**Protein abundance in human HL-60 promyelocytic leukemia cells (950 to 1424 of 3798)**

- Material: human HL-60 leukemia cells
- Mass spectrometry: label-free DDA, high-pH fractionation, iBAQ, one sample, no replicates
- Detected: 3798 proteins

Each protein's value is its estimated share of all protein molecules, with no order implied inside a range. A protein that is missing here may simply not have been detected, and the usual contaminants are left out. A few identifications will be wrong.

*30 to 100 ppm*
AAAS (Aladin); ABCB10 (ATP-binding cassette sub-family B member 10, mitochondrial); ABCF2 (ATP-binding cassette sub-family F member 2); ABHD14B (Putative protein-lysine deacylase ABHD14B); ABRAXAS2 (BRISC complex subunit Abraxas 2); ACADM (Medium-chain specific acyl-CoA dehydrogenase, mitochondrial); ACADSB (Short/branched chain specific acyl-CoA dehydrogenase, mitochondrial); ACIN1 (Apoptotic chromatin condensation inducer in the nucleus); ACSL4 (Long-chain-fatty-acid--CoA ligase 4); ADAR (Double-stranded RNA-specific adenosine deaminase); ADI1 (Acireductone dioxygenase); ADK (Adenosine kinase); AGPAT5 (1-acyl-sn-glycerol-3-phosphate acyltransferase epsilon); AK4 (Adenylate kinase 4, mitochondrial); AKR1A1 (Aldo-keto reductase family 1 member A1); ALDH16A1 (Aldehyde dehydrogenase family 16 member A1); ALDH3A2 (Aldehyde dehydrogenase family 3 member A2); ALYREF (THO complex subunit 4); ANXA2/ANXA2P2 (Annexin A2); AP1B1 (AP-1 complex subunit beta-1); AP1M1 (AP-1 complex subunit mu-1); AP2A1 (AP-2 complex subunit alpha-1); AP2B1 (AP-2 complex subunit beta); AP2M1 (AP-2 complex subunit mu); AP2S1 (AP-2 complex subunit sigma); AP3M1 (AP-3 complex subunit mu-1).
APEH (Acylamino-acid-releasing enzyme); API5 (Apoptosis inhibitor 5); APPL1 (DCC-interacting protein 13-alpha); APTX (Aprataxin); ARHGAP17 (Rho GTPase-activating protein 17); ARHGAP4 (Rho GTPase-activating protein 4); ARHGEF2 (Rho guanine nucleotide exchange factor 2); ARL3 (ADP-ribosylation factor-like protein 3); ATAD3B (ATPase family AAA domain-containing protein 3B); ATG3 (Ubiquitin-like-conjugating enzyme ATG3); ATG7 (Ubiquitin-like modifier-activating enzyme ATG7); ATL3 (Atlastin-3); ATP2A2 (Sarcoplasmic/endoplasmic reticulum calcium ATPase 2); ATP5PB (ATP synthase peripheral stalk subunit b, mitochondrial); ATP6V1E1/ATP6V1E2 (V-type proton ATPase subunit E 1); ATP6V1F (V-type proton ATPase subunit F); ATP6V1H (V-type proton ATPase subunit H); ATXN10 (Ataxin-10); ATXN2L (Ataxin-2-like protein); B7Z532 (60 kDa heat shock protein, mitochondrial); BACC1 (BPTF-associated chromatin complex component 1); BANF1 (Barrier-to-autointegration factor); BCAT2 (Branched-chain-amino-acid aminotransferase, mitochondrial); BCL7C (B-cell CLL/lymphoma 7 protein family member C); BCLAF1 (Bcl-2-associated transcription factor 1); BOP1 (Ribosome biogenesis protein BOP1).
BORCS7 (BLOC-1-related complex subunit 7); BRIX1 (Ribosome biogenesis protein BRX1 homolog); BYSL (Bystin); C1orf50 (Uncharacterized protein C1orf50); C1orf52 (UPF0690 protein C1orf52); CAB39 (Calcium-binding protein 39); CAPN1 (Calpain-1 catalytic subunit); CARHSP1 (Calcium-regulated heat-stable protein 1); CARS2 (Probable cysteine--tRNA ligase, mitochondrial); CBX5 (Chromobox protein homolog 5); CCDC47 (PAT complex subunit CCDC47); CCM2 (Cerebral cavernous malformations 2 protein); CDC123 (Translation initiation factor eIF2 assembly protein); CDC5L (Cell division cycle 5-like protein); CDK5 (Cyclin-dependent kinase 5); CDV3 (Protein CDV3 homolog); CELF2 (CUGBP Elav-like family member 2); CHCHD4 (Mitochondrial intermembrane space import and assembly protein 40); CHCHD5 (Coiled-coil-helix-coiled-coil-helix domain-containing protein 5); CHERP (Calcium homeostasis endoplasmic reticulum protein); CIB1 (Calcium and integrin-binding protein 1); CLIC2 (Chloride intracellular channel protein 2); CLINT1 (Clathrin interactor 1); CLPP (ATP-dependent Clp protease proteolytic subunit, mitochondrial); CLPX (ATP-dependent clpX-like chaperone, mitochondrial); CNBP (CCHC-type zinc finger nucleic acid binding protein).
COMMD6 (COMM domain-containing protein 6); COMMD9 (COMM domain-containing protein 9); COPA (Coatomer subunit alpha); COPB1 (Coatomer subunit beta); COPB2 (Coatomer subunit beta'); COPS2 (COP9 signalosome complex subunit 2); COPS6 (COP9 signalosome complex subunit 6); COPS7A (COP9 signalosome complex subunit 7a); COPS7B (COP9 signalosome complex subunit 7b); CORO7 (Coronin-7); COX20 (Cytochrome c oxidase assembly protein COX20, mitochondrial); CPSF7 (Cleavage and polyadenylation specificity factor subunit 7); CRYZ (Quinone oxidoreductase); CSRP1 (Cysteine and glycine-rich protein 1); CSTF1 (Cleavage stimulation factor subunit 1); CZIB (CXXC motif containing zinc binding protein); DBI (Acyl-CoA-binding protein); DCK (Deoxycytidine kinase); DCPS (m7GpppX diphosphatase); DDX24 (ATP-dependent RNA helicase DDX24); DDX27 (Probable ATP-dependent RNA helicase DDX27); DDX41 (Probable ATP-dependent RNA helicase DDX41); DDX47 (Probable ATP-dependent RNA helicase DDX47); DDX51 (ATP-dependent RNA helicase DDX51); DERA (Deoxyribose-phosphate aldolase); DFFA (DNA fragmentation factor subunit alpha).
DHCR24 (Delta(24)-sterol reductase); DIAPH1 (Protein diaphanous homolog 1); DIMT1 (Dimethyladenosine transferase); DIS3 (Exosome complex exonuclease RRP44); DKFZp564P2062 (Succinyl-CoA ligase subunit beta); DNAJA3 (DnaJ homolog subfamily A member 3, mitochondrial); DNAJC5 (DnaJ homolog subfamily C member 5); DNM1L (Dynamin-1-like protein); DNMT1 (DNA (cytosine-5)-methyltransferase 1); DNPH1 (5-hydroxymethyl-dUMP N-hydrolase); DOCK2 (Dedicator of cytokinesis protein 2); DOK3 (Docking protein 3); DPF2 (Zinc finger protein ubi-d4); DPP7 (Dipeptidyl peptidase 2); DSTN (Destrin); DUS3L (tRNA-dihydrouridine(47) synthase [NAD(P)(+)]-like); DYNC1LI1 (Cytoplasmic dynein 1 light intermediate chain 1); EBNA1BP2 (Probable rRNA-processing protein EBP2); ECHDC1 (Ethylmalonyl-CoA decarboxylase); EEFSEC (Selenocysteine-specific elongation factor); EIF2A (Eukaryotic translation initiation factor 2A); EIF2B2 (Translation initiation factor eIF2B subunit beta); EIF2B4 (Translation initiation factor eIF2B subunit delta); EIF2B5 (Translation initiation factor eIF2B subunit epsilon); EIF3H (Eukaryotic translation initiation factor 3 subunit H); EIF4A2 (Eukaryotic initiation factor 4A-II).
EIF4G2 (Eukaryotic translation initiation factor 4 gamma 2); EIF5 (Eukaryotic translation initiation factor 5); ESYT1 (Extended synaptotagmin-1); ESYT2 (Extended synaptotagmin-2); EXOSC3 (Exosome complex component RRP40); EXOSC9 (Exosome complex component RRP45); EZR (Ezrin); F11R (Junctional adhesion molecule A); FAF2 (FAS-associated factor 2); FAM120A (Constitutive coactivator of PPAR-gamma-like protein 1); FAM98A (Protein FAM98A); FDXR (NADPH:adrenodoxin oxidoreductase, mitochondrial); FHL3 (Four and a half LIM domains protein 3); FLOT2 (Flotillin-2); FN1 (Fibronectin); FN3KRP (Ketosamine-3-kinase); FTL (Ferritin light chain); GALE (UDP-glucose 4-epimerase); GCN1 (Stalled ribosome sensor GCN1); GFUS (GDP-L-fucose synthase); GGH (Gamma-glutamyl hydrolase); GLB1 (Beta-galactosidase); GOLPH3 (Golgi phosphoprotein 3); GRWD1 (Glutamate-rich WD repeat-containing protein 1); GTF2B (Transcription initiation factor IIB); GTF2F1 (General transcription factor IIF subunit 1).
GTPBP4 (GTP-binding protein 4); GUK1 (Guanylate kinase); H1-5 (Histone H1.5); HBS1L (HBS1-like protein); HCFC1 (Host cell factor 1); HDHD5 (Haloacid dehalogenase-like hydrolase domain-containing 5); HDLBP (Vigilin); HEXA (Beta-hexosaminidase subunit alpha); HEXB (Beta-hexosaminidase subunit beta); HIBADH (3-hydroxyisobutyrate dehydrogenase, mitochondrial); HK2 (Hexokinase-2); HMG20A (High mobility group protein 20A); HMGB3 (High mobility group protein B3); HMOX2 (Heme oxygenase 2); HSD17B12 (Very-long-chain 3-oxoacyl-CoA reductase); HSPA4L (Heat shock 70 kDa protein 4L); IARS1 (Isoleucine--tRNA ligase, cytoplasmic); IDH1 (Isocitrate dehydrogenase [NADP] cytoplasmic); IFRD1 (Interferon-related developmental regulator 1); IGF2BP1 (Insulin-like growth factor 2 mRNA-binding protein 1); ILKAP (Integrin-linked kinase-associated serine/threonine phosphatase 2C); IMPDH1 (Inosine-5'-monophosphate dehydrogenase 1); INO80E (INO80 complex subunit E); INPP5D (Phosphatidylinositol 3,4,5-trisphosphate 5-phosphatase 1); INTS6 (Integrator complex subunit 6); IRF2BP2 (Interferon regulatory factor 2-binding protein 2).
ITGB1 (Integrin beta-1); KDM1A (Lysine-specific histone demethylase 1A); KIF2C (Kinesin-like protein KIF2C); KYAT3 (Kynurenine--oxoglutarate transaminase 3); LAMTOR3 (Ragulator complex protein LAMTOR3); LARP1 (La-related protein 1); LARS2 (Leucine--tRNA ligase, mitochondrial); LCLAT1 (Lysocardiolipin acyltransferase 1); LLPH (Protein LLP homolog); LMAN1 (Protein ERGIC-53); LPCAT1 (Lysophosphatidylcholine acyltransferase 1); LSG1 (Large subunit GTPase 1 homolog); LYAR (Cell growth-regulating nucleolar protein); LYSMD2 (LysM and putative peptidoglycan-binding domain-containing protein 2); MAEA (Macrophage erythroblast attacher); MAGOH/MAGOHB (Protein mago nashi homolog); MAPK1 (Mitogen-activated protein kinase 1); MAPK14 (Mitogen-activated protein kinase); MAPKAPK2 (MAP kinase-activated protein kinase 2); MARS1 (Methionine--tRNA ligase, cytoplasmic); MBD3 (Methyl-CpG-binding domain protein 3); MBNL1 (Muscleblind-like protein 1); MCMBP (Mini-chromosome maintenance complex-binding protein); MCRIP1 (Mapk-regulated corepressor-interacting protein 1); MCU (Calcium uniporter protein, mitochondrial); ME2 (NAD-dependent malic enzyme, mitochondrial).
MEA1 (Male-enhanced antigen 1); MED20 (Mediator of RNA polymerase II transcription subunit 20); MGAT1 (Alpha-1,3-mannosyl-glycoprotein 2-beta-N-acetylglucosaminyltransferase); MPC2 (Mitochondrial pyruvate carrier 2); MRPL13 (Large ribosomal subunit protein uL13m); MRPL15 (Large ribosomal subunit protein uL15m); MRPL16 (Large ribosomal subunit protein uL16m); MRPL18 (Large ribosomal subunit protein uL18m); MRPL20 (Large ribosomal subunit protein bL20m); MRPL27 (Large ribosomal subunit protein bL27m); MRPL39 (Large ribosomal subunit protein mL39); MRPL4 (Large ribosomal subunit protein uL4m); MRPL40 (Large ribosomal subunit protein mL40); MRPS14 (Small ribosomal subunit protein uS14m); MRPS16 (Small ribosomal subunit protein bS16m); MRPS18A (Large ribosomal subunit protein mL66); MRPS7 (Small ribosomal subunit protein uS7m); MRPS9 (Small ribosomal subunit protein uS9m); MSH2 (DNA mismatch repair protein Msh2); MSH6 (DNA mismatch repair protein Msh6); MTA1 (Metastasis-associated protein MTA1); MTDH (Protein LYRIC); MTHFD2 (Bifunctional methylenetetrahydrofolate dehydrogenase/cyclohydrolase, mitochondrial); MTREX (Exosome RNA helicase MTR4); MVK (Mevalonate kinase); MYADM (Myeloid-associated differentiation marker).
MYO1G (Unconventional myosin-Ig); NAA10 (N-alpha-acetyltransferase 10); NAA25 (N-alpha-acetyltransferase 25, NatB auxiliary subunit); NAP1L4 (Nucleosome assembly protein 1-like 4); NAT10 (RNA cytidine acetyltransferase); NAXE (NAD(P)H-hydrate epimerase); NCEH1 (Neutral cholesterol ester hydrolase 1); NCLN (BOS complex subunit NCLN); NDUFAF4 (NADH dehydrogenase [ubiquinone] 1 alpha subcomplex assembly factor 4); NDUFS2 (NADH dehydrogenase [ubiquinone] iron-sulfur protein 2, mitochondrial); NHEJ1 (Non-homologous end-joining factor 1); NLE1 (Notchless protein homolog 1); NME3 (Nucleoside diphosphate kinase 3); NMT1 (Glycylpeptide N-tetradecanoyltransferase 1); NOL7 (U3 small nucleolar RNA-associated protein NOL7); NOSIP (Nitric oxide synthase-interacting protein); NPEPPS (Puromycin-sensitive aminopeptidase); NR2C2AP (Nuclear receptor 2C2-associated protein); NRDC (Nardilysin); NSDHL (Sterol-4-alpha-carboxylate 3-dehydrogenase, decarboxylating); NSUN2 (RNA cytosine C(5)-methyltransferase NSUN2); NSUN4 (5-cytosine rRNA methyltransferase NSUN4); NT5C (5'(3')-deoxyribonucleotidase, cytosolic type); NUDCD1 (NudC domain-containing protein 1); NUDT2 (Bis(5'-nucleosyl)-tetraphosphatase [asymmetrical]); NUDT9 (ADP-ribose pyrophosphatase, mitochondrial).
NUFIP2 (FMR1-interacting protein NUFIP2); NUMA1 (Nuclear mitotic apparatus protein 1); NUP107 (Nuclear pore complex protein Nup107); NUP155 (Nuclear pore complex protein Nup155); NUP205 (Nuclear pore complex protein Nup205); NUP210 (Nuclear pore membrane glycoprotein 210); NUP35 (Nucleoporin NUP35); NUP37 (Nucleoporin Nup37); NUP54 (Nucleoporin p54); OAT (Ornithine aminotransferase, mitochondrial); OGDH (2-oxoglutarate dehydrogenase complex component E1); ORC4 (Origin recognition complex subunit 4); ORMDL3 (ORM1-like protein 3); OXCT1 (Succinyl-CoA:3-ketoacid coenzyme A transferase 1, mitochondrial); P4HA1 (Prolyl 4-hydroxylase subunit alpha-1); PACSIN2 (Protein kinase C and casein kinase substrate in neurons protein 2); PAFAH1B1 (Platelet-activating factor acetylhydrolase IB subunit beta); PAIP1 (Polyadenylate-binding protein-interacting protein 1); PAK1IP1 (p21-activated protein kinase-interacting protein 1); PARN (Poly(A)-specific ribonuclease PARN); PAXX (Protein PAXX); PBDC1 (Protein PBDC1); PBK (Lymphokine-activated killer T-cell-originated protein kinase); PCBD2 (Pterin-4-alpha-carbinolamine dehydratase 2); PCID2 (PCI domain-containing protein 2); PDCL3 (Phosducin-like protein 3).
PDE12 (2',5'-phosphodiesterase 12); PDLIM7 (PDZ and LIM domain protein 7); PDS5A (Sister chromatid cohesion protein PDS5 homolog A); PDXP (Chronophin); PEPD (Xaa-Pro dipeptidase); PES1 (Pescadillo homolog); PFAS (Phosphoribosylformylglycinamidine synthase); PFDN6 (Prefoldin subunit 6); PGM1 (Phosphoglucomutase-1); PGRMC1 (Membrane-associated progesterone receptor component 1); PHPT1 (14 kDa phosphohistidine phosphatase); PI4KB (Phosphatidylinositol 4-kinase beta); PIGS (GPI-anchor transamidase component PIGS); PIH1D1 (PIH1 domain-containing protein 1); PIN1 (Peptidyl-prolyl cis-trans isomerase NIMA-interacting 1); PITPNA (Phosphatidylinositol transfer protein alpha isoform); PLIN3 (Perilipin-3); PLRG1 (Pleiotropic regulator 1); PML (Protein PML); PNO1 (RNA-binding protein PNO1); PNPO (Pyridoxine-5'-phosphate oxidase); PNPT1 (Polyribonucleotide nucleotidyltransferase 1, mitochondrial); POLD2 (DNA polymerase delta subunit 2); POLD3 (DNA polymerase delta subunit 3); POLDIP2 (Polymerase delta-interacting protein 2); POLR1F (DNA-directed RNA polymerase I subunit RPA43).
POLR1G (DNA-directed RNA polymerase I subunit RPA34); POLR2I (DNA-directed RNA polymerase II subunit RPB9); POLR2J (DNA-directed RNA polymerase II subunit RPB11-a); POP4 (Ribonuclease P protein subunit p29); PPA2 (Inorganic pyrophosphatase 2, mitochondrial); PPAT (Amidophosphoribosyltransferase); PPIE (Peptidyl-prolyl cis-trans isomerase E); PPM1B (Protein phosphatase 1B); PPP1R14B; PPP2R5D (Serine/threonine-protein phosphatase 2A 56 kDa regulatory subunit delta isoform); PPP3CB (Serine/threonine-protein phosphatase 2B catalytic subunit beta isoform); PPP4C (Serine/threonine-protein phosphatase 4 catalytic subunit); PPT1 (Palmitoyl-protein thioesterase 1); PRAME (Melanoma antigen preferentially expressed in tumors); PREB (Guanine nucleotide-exchange factor SEC12); PRKAR1A (cAMP-dependent protein kinase type I-alpha regulatory subunit); PRKDC (DNA-dependent protein kinase catalytic subunit); PRKRA (Interferon-inducible double-stranded RNA-dependent protein kinase activator A); PRMT6 (Protein arginine N-methyltransferase 6); PRPF8 (Pre-mRNA-processing-splicing factor 8); PSAP (Prosaposin); PSMD1 (26S proteasome non-ATPase regulatory subunit 1); PSMD12 (26S proteasome non-ATPase regulatory subunit 12); PSMD4 (26S proteasome non-ATPase regulatory subunit 4); PSPC1 (Paraspeckle component 1); PTBP3 (Polypyrimidine tract-binding protein 3).
PTCD3 (Small ribosomal subunit protein mS39); PTPN7 (Tyrosine-protein phosphatase non-receptor type 7); PTPRC (Receptor-type tyrosine-protein phosphatase C); PXK (PX domain-containing protein kinase-like protein); PYCR2 (Pyrroline-5-carboxylate reductase 2); PYGL (Glycogen phosphorylase, liver form); QDPR (Dihydropteridine reductase); RAB21 (Ras-related protein Rab-21); RABGGTA (Geranylgeranyl transferase type-2 subunit alpha); RAD21 (Double-strand-break repair protein rad21 homolog); RAD23B (UV excision repair protein RAD23 homolog B); RBM10 (RNA-binding protein 10); RBM12 (RNA-binding protein 12); RBM4B (RNA-binding protein 4B); RCL1 (RNA 3'-terminal phosphate cyclase-like protein); REPIN1 (DNA-binding protein REPIN1); REXO2 (Oligoribonuclease, mitochondrial); RFC2 (Replication factor C subunit 2); RHOT2 (Mitochondrial Rho GTPase 2); RNF214 (RING finger protein 214); RNF40 (E3 ubiquitin-protein ligase BRE1B); RNPS1 (RNA-binding protein with serine-rich domain 1); RP2 (Protein XRP2); RPL7L1 (Ribosomal protein uL30-like); RPP30 (Ribonuclease P protein subunit p30); RPRD1B (Regulation of nuclear pre-mRNA domain-containing protein 1B).
RPS6KA1 (Ribosomal protein S6 kinase alpha-1); RRBP1 (Ribosome-binding protein 1); RRM2 (Ribonucleoside-diphosphate reductase subunit M2); RRP12 (RRP12-like protein); RRP1B (Ribosomal RNA processing protein 1 homolog B); RRP9 (U3 small nucleolar RNA-interacting protein 2); SAFB (Scaffold attachment factor B1); SAMD4B (Protein Smaug homolog 2); SAMHD1 (Deoxynucleoside triphosphate triphosphohydrolase SAMHD1); SART1 (U4/U6.U5 tri-snRNP-associated protein 1); SCAMP1 (Secretory carrier-associated membrane protein 1); SCCPDH (Saccharopine dehydrogenase-like oxidoreductase); SCLY (Selenocysteine lyase); SDF2L1 (Stromal cell-derived factor 2-like protein 1); SEC24C (Protein transport protein Sec24C); SEC63 (Translocation protein SEC63 homolog); SENP3 (Sentrin-specific protease 3); SEPTIN6 (Septin-6); SERPINB1 (Leukocyte elastase inhibitor); SF3A2 (Splicing factor 3A subunit 2); SF3B1 (Splicing factor 3B subunit 1); SGTA (Small glutamine-rich tetratricopeptide repeat-containing protein alpha); SH3GL1 (Endophilin-A2); SH3KBP1 (SH3 domain-containing kinase-binding protein 1); SIRPA/SIRPB1 (Tyrosine-protein phosphatase non-receptor type substrate 1); SLC16A3 (Monocarboxylate transporter 4).
SLC25A13 (Electrogenic aspartate/glutamate antiporter SLC25A13, mitochondrial); SLC7A1/SLC7A2 (High affinity cationic amino acid transporter 1); SMARCAL1 (SWI/SNF-related matrix-associated actin-dependent regulator of chromatin subfamily A-like protein 1); SMC3 (Structural maintenance of chromosomes protein 3); SMC4 (Structural maintenance of chromosomes protein 4); SNAP23 (Synaptosomal-associated protein 23); SNAPIN (SNARE-associated protein Snapin); SNRPA (U1 small nuclear ribonucleoprotein A); SNX1 (Sorting nexin-1); SNX15 (Sorting nexin-15); SNX2 (Sorting nexin-2); SOD2 (Superoxide dismutase [Mn], mitochondrial); SPOUT1 (28S rRNA (uridine-N(3))-methyltransferase); SRBD1 (S1 RNA-binding domain-containing protein 1); SRP54 (Signal recognition particle subunit SRP54); SRPK1 (SRSF protein kinase 1); SRRM2 (Serine/arginine repetitive matrix protein 2); SRRT (Serrate RNA effector molecule homolog); SSU72 (RNA polymerase II subunit A C-terminal domain phosphatase SSU72); STARD3NL (STARD3 N-terminal-like protein); STK4 (Serine/threonine-protein kinase 4); STUB1 (E3 ubiquitin-protein ligase CHIP); STXBP2 (Syntaxin-binding protein 2); SUPT5H (Transcription elongation factor SPT5); TAB1 (TGF-beta-activated kinase 1 and MAP3K7-binding protein 1); TACC3 (Transforming acidic coiled-coil-containing protein 3).
TAF10 (Transcription initiation factor TFIID subunit 10); TBL3 (Transducin beta-like protein 3); TCIRG1 (V-type proton ATPase 116 kDa subunit a 3); TCOF1 (Treacle protein); TECR (Very-long-chain enoyl-CoA reductase); TFAM (Transcription factor A, mitochondrial); TFDP1 (Transcription factor Dp-1); THOC1 (THO complex subunit 1); THOC6 (THO complex subunit 6); THOP1 (Thimet oligopeptidase); TLE3 (Transducin-like enhancer protein 3); TM9SF2 (Transmembrane 9 superfamily member 2); TMEM43 (Transmembrane protein 43); TNPO3 (Transportin-3); TOMM34 (Mitochondrial import receptor subunit TOM34); TOMM70 (Mitochondrial import receptor subunit TOM70); TOP1 (DNA topoisomerase 1); TPP1 (Tripeptidyl-peptidase 1); TPP2 (Tripeptidyl-peptidase 2); TPR (Nucleoprotein TPR); TRA2A (Transformer-2 protein homolog alpha); TRIM25 (E3 ubiquitin/ISG15 ligase TRIM25); TRIP6 (Thyroid receptor-interacting protein 6); TRMT10C (tRNA methyltransferase 10 homolog C); TSNAX (Translin-associated protein X); TSR1 (Pre-rRNA-processing protein TSR1 homolog).
TTC9C (Tetratricopeptide repeat protein 9C); TTK (Dual specificity protein kinase TTK); TTLL12 (Tubulin--tyrosine ligase-like protein 12); TUBB8/TUBB8B (Tubulin beta-8 chain); TUBGCP3 (Gamma-tubulin complex component 3); TXLNA (Alpha-taxilin); TXNDC17 (Thioredoxin domain-containing protein 17); TXNL1 (Thioredoxin-like protein 1); TXNRD1 (Thioredoxin reductase 1, cytoplasmic); UBA6 (Ubiquitin-like modifier-activating enzyme 6); UCHL3 (Ubiquitin carboxyl-terminal hydrolase isozyme L3); UCK2 (Uridine-cytidine kinase 2); UGGT1 (UDP-glucose:glycoprotein glucosyltransferase 1); UGP2 (UTP--glucose-1-phosphate uridylyltransferase); UMPS (Uridine 5'-monophosphate synthase); UTP14A (U3 small nucleolar RNA-associated protein 14 homolog A); UTP18 (U3 small nucleolar RNA-associated protein 18 homolog); VPS35 (Vacuolar protein sorting-associated protein 35); VPS35L (VPS35 endosomal protein-sorting factor-like); VTA1 (Vacuolar protein sorting-associated protein VTA1 homolog); WDHD1 (WD repeat and HMG-box DNA-binding protein 1); WDR70 (WD repeat-containing protein 70); WDR74 (WD repeat-containing protein 74); WDR77 (Methylosome protein WDR77); XPNPEP1 (Xaa-Pro aminopeptidase 1); XPO5 (Exportin-5).
YKT6 (Synaptobrevin homolog YKT6); ZC3H15 (Zinc finger CCCH domain-containing protein 15); ZC3HAV1 (Zinc finger CCCH-type antiviral protein 1); ZNF346 (Zinc finger protein 346); ZNF691 (Zinc finger protein 691); ZPR1 (Zinc finger protein ZPR1); ZW10 (Centromere/kinetochore protein zw10 homolog).